Large ribosomal subunit protein uL2z (RPL8A) in Arabidopsis thaliana [P46286]

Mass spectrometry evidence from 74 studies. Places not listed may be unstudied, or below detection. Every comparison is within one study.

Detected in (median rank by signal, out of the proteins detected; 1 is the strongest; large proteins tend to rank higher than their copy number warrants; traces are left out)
embryo; #6 of 1900 (1 study)
root; #56 of 5700 (6 studies, 26 to 780)
mature pollen; #49 of 3700 (1 study)
cell suspension culture; #84 of 4800 (1 study)
cultured cells; #110 of 3500 (3 studies, 82 to 160)
seedling (Arabidopsis thaliana with Actinacidiphila bryophytorum); #140 of 2400 (1 study)
whole plant; #190 of 4600 (5 studies, 92 to 630)
shoot; #210 of 4400 (5 studies, 170 to 320)
seedling (Arabidopsis thaliana with Actinacidiphila cocklensis); #160 of 2400 (1 study)
rosette; #210 of 2500 (5 studies, 57 to 260)
seed; #300 of 4600 (2 studies, 240 to 370)
seedling; #280 of 3800 (20 studies, middle half 150 to 560)
dry seed; #290 of 2800 (1 study)
leaf; #320 of 2600 (14 studies, middle half 200 to 440)
leaf epidermis (Arabidopsis thaliana with Fusarium graminearum); #1300 of 3600 (1 study)
leaf epidermis; #1600 of 3700 (1 study)

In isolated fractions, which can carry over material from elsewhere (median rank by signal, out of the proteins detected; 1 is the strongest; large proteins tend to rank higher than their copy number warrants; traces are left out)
inflorescence, nuclei-enriched extract; #33 of 3200 (1 study)
leaf, membranes; #48 of 2600 (1 study)
root, plasma membrane; #85 of 4800 (1 study)
cultured cells, clathrin-coated vesicles; #160 of 3400 (1 study)
leaf, cell wall; #140 of 2300 (1 study)
leaf, ammonium sulfate fraction; #150 of 1300 (1 study)
cotyledon, soluble fraction; #180 of 1800 (1 study)
leaf, thylakoid membranes; #300 of 2000 (1 study)
hypocotyl, membranes; #220 of 910 (1 study)
leaf, Golgi apparatus; #200 of 730 (1 study)
leaf nuclei, nuclear extract; #320 of 1600 (1 study)
cell suspension culture, soluble fraction; #650 of 6000 (1 study)
hypocotyl, cytosol; #400 of 1700 (1 study)

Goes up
rosette leaves of Arabidopsis thaliana Col-0 plants; combined high light and chilling stress (72 h) vs control conditions, in Col-0: quantified only in Col-0 stress (n=3)
seeds of Arabidopsis thaliana Col-0; 26 h vs 6 h after imbibition: 1.8× (n=3)
whole seedlings of Arabidopsis thaliana Col-0 grown 3 days in the dark; 48 h white light vs 0 h (etiolated): 1.8× (n=3)
6-day-old Arabidopsis thaliana Col-0 seedlings; lincomycin vs untreated, in Col-0: 2.9× (n=3)

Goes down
rosette leaves of hydroponically grown Arabidopsis thaliana Col-0 plants; simultaneous copper and iron deficiency vs control: 2.2× (n=4)

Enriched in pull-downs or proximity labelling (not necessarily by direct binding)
oligo(dT) RNA interactome capture pull-downs from leaves of mature Arabidopsis thaliana Col-0 plants; UV crosslinked vs non-crosslinked oligo(dT) capture: 69× (n=4)
anti-GFP immunoprecipitates from nuclei of stage 12-16 pistils of Arabidopsis thaliana; FUL-GFP pull-down vs control anti-GFP IP without FUL-GFP: quantified only in Pistil FUL-GFP IP (n=3)
streptavidin pull-downs of biotinylated proteins from Arabidopsis thaliana seedlings expressing TurboID; ERC1-TurboID pull-down vs TurboID alone: 2.2× (n=3)